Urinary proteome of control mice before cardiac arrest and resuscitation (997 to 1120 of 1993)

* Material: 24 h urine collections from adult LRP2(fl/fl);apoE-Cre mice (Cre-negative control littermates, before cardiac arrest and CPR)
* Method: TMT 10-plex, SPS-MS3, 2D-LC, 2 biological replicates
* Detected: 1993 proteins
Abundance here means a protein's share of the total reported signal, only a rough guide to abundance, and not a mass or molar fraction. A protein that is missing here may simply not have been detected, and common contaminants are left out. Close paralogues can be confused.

{"rank": 997, "gene": "Rpsa", "protein": "Small ribosomal subunit protein uS2", "abundance (ppm)": 5.7}
{"rank": 998, "gene": "P84750", "protein": "Ig kappa chain V region Mem5", "abundance (ppm)": 5.7}
{"rank": 999, "gene": "Ccdc186", "protein": "Coiled-coil domain-containing protein 186", "abundance (ppm)": 5.7}
{"rank": 1000, "gene": "Psme1", "protein": "Proteasome activator complex subunit 1", "abundance (ppm)": 5.7}
{"rank": 1001, "gene": "Pnlip", "protein": "Pancreatic triacylglycerol lipase", "abundance (ppm)": 5.7}
{"rank": 1002, "gene": "Zfyve16", "protein": "Zinc finger FYVE domain-containing protein 16", "abundance (ppm)": 5.7}
{"rank": 1003, "gene": "Pbld1", "protein": "Phenazine biosynthesis-like domain-containing protein 1", "abundance (ppm)": 5.7}
{"rank": 1004, "gene": "Nceh1", "protein": "Neutral cholesterol ester hydrolase 1", "abundance (ppm)": 5.6}
{"rank": 1005, "gene": "Kif15", "protein": "Kinesin-like protein KIF15", "abundance (ppm)": 5.6}
{"rank": 1006, "gene": "Fasn", "protein": "Fatty acid synthase", "abundance (ppm)": 5.6}
{"rank": 1007, "gene": "Ywhag", "protein": "14-3-3 protein gamma", "abundance (ppm)": 5.6}
{"rank": 1008, "gene": "P06330", "protein": "Ig heavy chain V region AC38 205.12", "abundance (ppm)": 5.6}
{"rank": 1009, "gene": "Calu", "protein": "Calumenin", "abundance (ppm)": 5.6}
{"rank": 1010, "gene": "Ndufa5", "protein": "NADH dehydrogenase [ubiquinone] 1 alpha subcomplex subunit 5", "abundance (ppm)": 5.6}
{"rank": 1011, "gene": "Pycard", "protein": "Apoptosis-associated speck-like protein containing a CARD", "abundance (ppm)": 5.6}
{"rank": 1012, "gene": "Samm50", "protein": "Sorting and assembly machinery component 50 homolog", "abundance (ppm)": 5.5}
{"rank": 1013, "gene": "Acvr1b", "protein": "Activin receptor type-1B", "abundance (ppm)": 5.5}
{"rank": 1014, "gene": "Rpl9", "protein": "Large ribosomal subunit protein uL6", "abundance (ppm)": 5.5}
{"rank": 1015, "gene": "Cela3b", "protein": "Chymotrypsin-like elastase family member 3B", "abundance (ppm)": 5.4}
{"rank": 1016, "gene": "Ufc1", "protein": "Ubiquitin-fold modifier-conjugating enzyme 1", "abundance (ppm)": 5.4}
{"rank": 1017, "gene": "Rps14", "protein": "Small ribosomal subunit protein uS11", "abundance (ppm)": 5.4}
{"rank": 1018, "gene": "Frmd3", "protein": "FERM domain-containing protein 3", "abundance (ppm)": 5.4}
{"rank": 1019, "gene": "Cox4i1", "protein": "Cytochrome c oxidase subunit 4 isoform 1, mitochondrial", "abundance (ppm)": 5.4}
{"rank": 1020, "gene": "Ndufs4", "protein": "NADH dehydrogenase [ubiquinone] iron-sulfur protein 4, mitochondrial", "abundance (ppm)": 5.4}
{"rank": 1021, "gene": "Hacl1", "protein": "2-hydroxyacyl-CoA lyase 1", "abundance (ppm)": 5.4}
{"rank": 1022, "gene": "Clasp2", "protein": "CLIP-associating protein 2", "abundance (ppm)": 5.3}
{"rank": 1023, "gene": "Gsta2", "protein": "Glutathione S-transferase A2", "abundance (ppm)": 5.3}
{"rank": 1024, "gene": "Apof", "protein": "Apolipoprotein F", "abundance (ppm)": 5.3}
{"rank": 1025, "gene": "Shmt1", "protein": "Serine hydroxymethyltransferase, cytosolic", "abundance (ppm)": 5.3}
{"rank": 1026, "gene": "Apoc1", "protein": "Apolipoprotein C-I", "abundance (ppm)": 5.2}
{"rank": 1027, "gene": "Mtarc2", "protein": "Mitochondrial amidoxime reducing component 2", "abundance (ppm)": 5.2}
{"rank": 1028, "gene": "Ogdh", "protein": "2-oxoglutarate dehydrogenase complex component E1", "abundance (ppm)": 5.2}
{"rank": 1029, "gene": "Nipsnap2", "protein": "Protein NipSnap homolog 2", "abundance (ppm)": 5.2}
{"rank": 1030, "gene": "Zg16", "protein": "Zymogen granule membrane protein 16", "abundance (ppm)": 5.2}
{"rank": 1031, "gene": "Gsta4", "protein": "Glutathione S-transferase A4", "abundance (ppm)": 5.2}
{"rank": 1032, "gene": "Map3k12", "protein": "Mitogen-activated protein kinase kinase kinase 12", "abundance (ppm)": 5.2}
{"rank": 1033, "gene": "Otub1", "protein": "Ubiquitin thioesterase OTUB1", "abundance (ppm)": 5.2}
{"rank": 1034, "gene": "Scrn2", "protein": "Secernin-2", "abundance (ppm)": 5.2}
{"rank": 1035, "gene": "Ptprg", "protein": "Receptor-type tyrosine-protein phosphatase gamma", "abundance (ppm)": 5.2}
{"rank": 1036, "gene": "Gnpda1", "protein": "Glucosamine-6-phosphate deaminase 1", "abundance (ppm)": 5.2}
{"rank": 1037, "gene": "Igfbp5", "protein": "Insulin-like growth factor-binding protein 5", "abundance (ppm)": 5.1}
{"rank": 1038, "gene": "Yipf3", "protein": "Protein YIPF3", "abundance (ppm)": 5.1}
{"rank": 1039, "gene": "Keg1", "protein": "Glycine N-acyltransferase-like protein Keg1", "abundance (ppm)": 5.1}
{"rank": 1040, "gene": "Galnt13", "protein": "Polypeptide N-acetylgalactosaminyltransferase 13", "abundance (ppm)": 5.1}
{"rank": 1041, "gene": "Cpne3", "protein": "Copine-3", "abundance (ppm)": 5.1}
{"rank": 1042, "gene": "Ywhab", "protein": "14-3-3 protein beta/alpha", "abundance (ppm)": 5.1}
{"rank": 1043, "gene": "Col4a3", "protein": "Collagen alpha-3(IV) chain", "abundance (ppm)": 5.1}
{"rank": 1044, "gene": "Acp6", "protein": "Lysophosphatidic acid phosphatase type 6", "abundance (ppm)": 5.1}
{"rank": 1045, "gene": "Oplah", "protein": "5-oxoprolinase", "abundance (ppm)": 5.1}
{"rank": 1046, "gene": "Sparc", "protein": "SPARC", "abundance (ppm)": 5.1}
{"rank": 1047, "gene": "P18527", "protein": "Ig heavy chain V region 914", "abundance (ppm)": 5}
{"rank": 1048, "gene": "Ndufs1", "protein": "NADH-ubiquinone oxidoreductase 75 kDa subunit, mitochondrial", "abundance (ppm)": 5}
{"rank": 1049, "gene": "P01680", "protein": "Ig kappa chain V-IV region S107B", "abundance (ppm)": 5}
{"rank": 1050, "gene": "Cela2a", "protein": "Chymotrypsin-like elastase family member 2A", "abundance (ppm)": 5}
{"rank": 1051, "gene": "Lcat", "protein": "Phosphatidylcholine-sterol acyltransferase", "abundance (ppm)": 5}
{"rank": 1052, "gene": "Rpl35a", "protein": "Large ribosomal subunit protein eL33", "abundance (ppm)": 5}
{"rank": 1053, "gene": "Gh1", "protein": "Somatotropin", "abundance (ppm)": 5}
{"rank": 1054, "gene": "Smo", "protein": "Protein smoothened", "abundance (ppm)": 4.9}
{"rank": 1055, "gene": "Rnase1", "protein": "Ribonuclease pancreatic", "abundance (ppm)": 4.9}
{"rank": 1056, "gene": "Dmgdh", "protein": "Dimethylglycine dehydrogenase, mitochondrial", "abundance (ppm)": 4.9}
{"rank": 1057, "gene": "Glud1", "protein": "Glutamate dehydrogenase 1, mitochondrial", "abundance (ppm)": 4.9}
{"rank": 1058, "gene": "Washc5", "protein": "WASH complex subunit 5", "abundance (ppm)": 4.9}
{"rank": 1059, "gene": "Slc10a2", "protein": "Ileal sodium/bile acid cotransporter", "abundance (ppm)": 4.9}
{"rank": 1060, "gene": "Lypd8", "protein": "Ly6/PLAUR domain-containing protein 8", "abundance (ppm)": 4.9}
{"rank": 1061, "gene": "Slc13a2", "protein": "Solute carrier family 13 member 2", "abundance (ppm)": 4.8}
{"rank": 1062, "gene": "Ckmt1", "protein": "Creatine kinase U-type, mitochondrial", "abundance (ppm)": 4.8}
{"rank": 1063, "gene": "Grb2", "protein": "Growth factor receptor-bound protein 2", "abundance (ppm)": 4.8}
{"rank": 1064, "gene": "Col2a1", "protein": "Collagen alpha-1(II) chain", "abundance (ppm)": 4.8}
{"rank": 1065, "gene": "Cfl2", "protein": "Cofilin-2", "abundance (ppm)": 4.8}
{"rank": 1066, "gene": "Myo5b", "protein": "Unconventional myosin-Vb", "abundance (ppm)": 4.8}
{"rank": 1067, "gene": "Eci1", "protein": "Enoyl-CoA delta isomerase 1, mitochondrial", "abundance (ppm)": 4.8}
{"rank": 1068, "gene": "Ggct", "protein": "Gamma-glutamylcyclotransferase", "abundance (ppm)": 4.8}
{"rank": 1069, "gene": "Adipoq", "protein": "Adiponectin", "abundance (ppm)": 4.7}
{"rank": 1070, "gene": "Enpp5", "protein": "Ectonucleotide pyrophosphatase/phosphodiesterase family member 5", "abundance (ppm)": 4.7}
{"rank": 1071, "gene": "Ngp", "protein": "Neutrophilic granule protein", "abundance (ppm)": 4.7}
{"rank": 1072, "gene": "Tnfrsf1a", "protein": "Tumor necrosis factor receptor superfamily member 1A", "abundance (ppm)": 4.7}
{"rank": 1073, "gene": "Igfbp6", "protein": "Insulin-like growth factor-binding protein 6", "abundance (ppm)": 4.7}
{"rank": 1074, "gene": "Dnaja2", "protein": "DnaJ homolog subfamily A member 2", "abundance (ppm)": 4.7}
{"rank": 1075, "gene": "Fam151a", "protein": "Protein FAM151A", "abundance (ppm)": 4.6}
{"rank": 1076, "gene": "Chad", "protein": "Chondroadherin", "abundance (ppm)": 4.6}
{"rank": 1077, "gene": "Gkn1", "protein": "Gastrokine-1", "abundance (ppm)": 4.6}
{"rank": 1078, "gene": "Gmfb", "protein": "Glia maturation factor beta", "abundance (ppm)": 4.6}
{"rank": 1079, "gene": "Hnrnpk", "protein": "Heterogeneous nuclear ribonucleoprotein K", "abundance (ppm)": 4.6}
{"rank": 1080, "gene": "Cd82", "protein": "CD82 antigen", "abundance (ppm)": 4.6}
{"rank": 1081, "gene": "Psma4", "protein": "Proteasome subunit alpha type-4", "abundance (ppm)": 4.5}
{"rank": 1082, "gene": "Atp6v1f", "protein": "V-type proton ATPase subunit F", "abundance (ppm)": 4.5}
{"rank": 1083, "gene": "Uba1", "protein": "Ubiquitin-like modifier-activating enzyme 1", "abundance (ppm)": 4.5}
{"rank": 1084, "gene": "Dbt", "protein": "Lipoamide acyltransferase component of branched-chain alpha-keto acid dehydrogenase complex, mitochondrial", "abundance (ppm)": 4.5}
{"rank": 1085, "gene": "Arpc3", "protein": "Actin-related protein 2/3 complex subunit 3", "abundance (ppm)": 4.5}
{"rank": 1086, "gene": "Rag2", "protein": "V(D)J recombination-activating protein 2", "abundance (ppm)": 4.5}
{"rank": 1087, "gene": "Isoc2a", "protein": "Isochorismatase domain-containing protein 2A", "abundance (ppm)": 4.5}
{"rank": 1088, "gene": "Masp2", "protein": "Mannan-binding lectin serine protease 2", "abundance (ppm)": 4.5}
{"rank": 1089, "gene": "Gng12", "protein": "Guanine nucleotide-binding protein G(I)/G(S)/G(O) subunit gamma-12", "abundance (ppm)": 4.5}
{"rank": 1090, "gene": "Ehd1", "protein": "EH domain-containing protein 1", "abundance (ppm)": 4.4}
{"rank": 1091, "gene": "Furin", "protein": "Furin", "abundance (ppm)": 4.4}
{"rank": 1092, "gene": "Tst", "protein": "Thiosulfate sulfurtransferase", "abundance (ppm)": 4.4}
{"rank": 1093, "gene": "Hnrnpf", "protein": "Heterogeneous nuclear ribonucleoprotein F", "abundance (ppm)": 4.4}
{"rank": 1094, "gene": "Gcdh", "protein": "Glutaryl-CoA dehydrogenase, mitochondrial", "abundance (ppm)": 4.3}
{"rank": 1095, "gene": "Fth1", "protein": "Ferritin heavy chain", "abundance (ppm)": 4.3}
{"rank": 1096, "gene": "Mccc2", "protein": "Methylcrotonoyl-CoA carboxylase beta chain, mitochondrial", "abundance (ppm)": 4.3}
{"rank": 1097, "gene": "Col4a1", "protein": "Collagen alpha-1(IV) chain", "abundance (ppm)": 4.3}
{"rank": 1098, "gene": "Serpine2", "protein": "Glia-derived nexin", "abundance (ppm)": 4.3}
{"rank": 1099, "gene": "Svs6", "protein": "Seminal vesicle secretory protein 6", "abundance (ppm)": 4.3}
{"rank": 1100, "gene": "Igfbp3", "protein": "Insulin-like growth factor-binding protein 3", "abundance (ppm)": 4.3}
{"rank": 1101, "gene": "Crip1", "protein": "Cysteine-rich protein 1", "abundance (ppm)": 4.2}
{"rank": 1102, "gene": "Abat", "protein": "4-aminobutyrate aminotransferase, mitochondrial", "abundance (ppm)": 4.2}
{"rank": 1103, "gene": "Pate14", "protein": "Prostate and testis expressed protein 14", "abundance (ppm)": 4.2}
{"rank": 1104, "gene": "Tnfrsf19", "protein": "Tumor necrosis factor receptor superfamily member 19", "abundance (ppm)": 4.2}
{"rank": 1105, "gene": "Mmp3", "protein": "Stromelysin-1", "abundance (ppm)": 4.2}
{"rank": 1106, "gene": "Cox7c", "protein": "Cytochrome c oxidase subunit 7C, mitochondrial", "abundance (ppm)": 4.2}
{"rank": 1107, "gene": "Anxa6", "protein": "Annexin A6", "abundance (ppm)": 4.2}
{"rank": 1108, "gene": "Atp6v1c1", "protein": "V-type proton ATPase subunit C 1", "abundance (ppm)": 4.2}
{"rank": 1109, "gene": "Gatd3", "protein": "Glutamine amidotransferase-like class 1 domain-containing protein 3, mitochondrial", "abundance (ppm)": 4.1}
{"rank": 1110, "gene": "Sptbn1", "protein": "Spectrin beta chain, non-erythrocytic 1", "abundance (ppm)": 4.1}
{"rank": 1111, "gene": "Nbl1", "protein": "Neuroblastoma suppressor of tumorigenicity 1", "abundance (ppm)": 4.1}
{"rank": 1112, "gene": "Mia2", "protein": "Melanoma inhibitory activity protein 2", "abundance (ppm)": 4.1}
{"rank": 1113, "gene": "Tnnc2", "protein": "Troponin C, skeletal muscle", "abundance (ppm)": 4.1}
{"rank": 1114, "gene": "Tspan8", "protein": "Tetraspanin-8", "abundance (ppm)": 4.1}
{"rank": 1115, "gene": "S100a1", "protein": "Protein S100-A1", "abundance (ppm)": 4.1}
{"rank": 1116, "gene": "Mlec", "protein": "Malectin", "abundance (ppm)": 4.1}
{"rank": 1117, "gene": "Ighv1-84", "protein": "Immunoglobulin heavy variable 1-84", "abundance (ppm)": 4.1}
{"rank": 1118, "gene": "Ltbp1", "protein": "Latent-transforming growth factor beta-binding protein 1", "abundance (ppm)": 4}
{"rank": 1119, "gene": "Hnrnpu", "protein": "Heterogeneous nuclear ribonucleoprotein U", "abundance (ppm)": 4}
{"rank": 1120, "gene": "Crisp1", "protein": "Cysteine-rich secretory protein 1", "abundance (ppm)": 4}